# Macaca fascicularis Bis(5-nucleosyl)-tetraphosphatase [asymmetrical] (NUDT2)

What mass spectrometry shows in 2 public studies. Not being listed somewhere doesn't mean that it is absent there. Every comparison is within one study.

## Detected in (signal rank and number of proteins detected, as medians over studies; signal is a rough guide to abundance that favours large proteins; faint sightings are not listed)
- liver  rank 1300 of 4300 (1 study)
- spinal cord  rank 2900 of 5200 (1 study)
- cerebral cortex  rank 3700 of 5300 (1 study)